Chlorocebus sabaeus SPG21 abhydrolase domain containing, maspardin (SPG21)

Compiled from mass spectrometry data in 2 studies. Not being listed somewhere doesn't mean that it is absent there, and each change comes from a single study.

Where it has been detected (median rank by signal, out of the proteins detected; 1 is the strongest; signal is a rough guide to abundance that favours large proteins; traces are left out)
Vero E6 cells (Chlorocebus sabaeus with Severe acute respiratory syndrome coronavirus 2)  rank 2400 of 6100 (1 study)
Vero E6 cells  rank 2600 of 6100 (1 study)
COS-7 cells  rank 3900 of 7900 (1 study)